**si:dkey-251i10.3 (Uncharacterized protein isoform X1) in Danio rerio**

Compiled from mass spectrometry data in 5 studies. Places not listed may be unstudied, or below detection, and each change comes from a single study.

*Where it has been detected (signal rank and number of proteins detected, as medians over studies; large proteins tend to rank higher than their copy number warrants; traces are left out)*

  embryo [rank 3500 of 7700 (1 study)]
  liver [rank 3000 of 5200 (1 study)]
  larval trunk [rank 3300 of 5700 (1 study)]
  PAC2 cells [rank 3500 of 6400 (1 study)]
  larva [rank 3600 of 6000 (1 study)]

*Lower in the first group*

  day 14 (stationary phase) vs day 8 (exponential phase) — zebrafish PAC2 embryonic cell line cultured cells — 1.6× (n=4)
  day 28 (late stationary phase) vs day 4 (early exponential phase) — zebrafish PAC2 embryonic cell line cultured cells — 1.9× (n=3)
  day 18 (early stationary phase) vs day 7 (mid-exponential phase) — zebrafish PAC2 embryonic cell line cultured cells — 1.8× (n=3)